## Pseudomonas putida Iron-chelator utilization protein (PP_1056)

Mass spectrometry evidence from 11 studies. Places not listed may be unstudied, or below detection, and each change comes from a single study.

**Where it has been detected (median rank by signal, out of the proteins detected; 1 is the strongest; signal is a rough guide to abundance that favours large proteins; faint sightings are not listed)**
* cultured cells: rank 1200 of 2100 (11 studies, middle half 1100 to 1500)

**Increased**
* p-coumarate added to D-alanine and L-malate vs D-alanine and L-malate alone, in engineered Pseudomonas putida KT2440 strain grown in M9 minimal medium: 2.4x (n=3)

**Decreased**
* isoprenol vs no isoprenol, in Pseudomonas putida KT2440 strain HGL0496 cultured in M9 glucose medium: 1.8x (n=3)
* isoprenol vs no isoprenol, in Pseudomonas putida KT2440 strain HGL0500 cultured in M9 glucose medium: 1.8x (n=3)
* CRISPRi PP_0751+PP_4191 vs control strain, in Pseudomonas putida KT2440 CRISPRi strains engineered for isoprenol production: 2.2x (n=3)
* CRISPRi PP_0751+PP_4192 vs control strain, in Pseudomonas putida KT2440 CRISPRi strains engineered for isoprenol production: 1.8x (n=3)